# Drosophila melanogaster Amph (Endophilin-A)

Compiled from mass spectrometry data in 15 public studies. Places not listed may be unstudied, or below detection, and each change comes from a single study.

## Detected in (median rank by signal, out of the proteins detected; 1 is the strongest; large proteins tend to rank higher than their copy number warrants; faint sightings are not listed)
- flight muscle; #240 of 2200 (1 study)
- head; #430 of 5300 (3 studies, 85 to 640)
- whole body; #420 of 3100 (3 studies, 140 to 460)
- larva; #570 of 5100 (2 studies, 520 to 610)
- prepupa; #720 of 6900 (1 study)
- female reproductive tract; #450 of 1700 (1 study)
- testis; #1500 of 5700 (1 study)
- midgut; #1100 of 2400 (1 study)

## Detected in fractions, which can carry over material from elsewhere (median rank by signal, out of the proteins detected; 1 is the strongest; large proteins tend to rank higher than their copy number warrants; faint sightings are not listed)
- brain, mitochondria; #380 of 2000 (1 study)

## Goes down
- whole Drosophila melanogaster flies; Acetobacter recolonization vs germ-free: 5.2× (n=3)

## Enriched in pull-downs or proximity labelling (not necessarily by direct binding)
- NeutrAvidin pull-downs of biotinylated proteins from fat body of Drosophila melanogaster larvae 6 h after wing imaginal disc ablation; cytosolic V5-TurboID vs lacZ without TurboID: quantified only in cytosolic V5-TurboID (n=3)
- anti-HA pull-downs from body-wall carcass of third-instar Drosophila melanogaster larvae expressing the transgene in muscle (Mef2-GAL4); HA-LUBEL 1-872 pull-down vs LacZ control: 460× (n=2)

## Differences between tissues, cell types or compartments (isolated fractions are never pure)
- Drosophila melanogaster; jump muscle vs flight muscle: 2.3× higher (n=2)